CCDC86, Coiled-coil domain-containing protein 86 in Bos taurus

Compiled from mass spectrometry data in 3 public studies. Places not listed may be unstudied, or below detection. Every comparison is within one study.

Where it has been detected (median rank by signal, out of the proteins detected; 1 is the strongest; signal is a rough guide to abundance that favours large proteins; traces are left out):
MDBK cells (Bos taurus with Caprine alphaherpesvirus 1)  no. 1500 of 3100 (1 study)
MDBK cells  no. 1600 of 3100 (1 study)
testis  no. 2100 of 4400 (1 study)
myoblasts  no. 2900 of 4800 (1 study)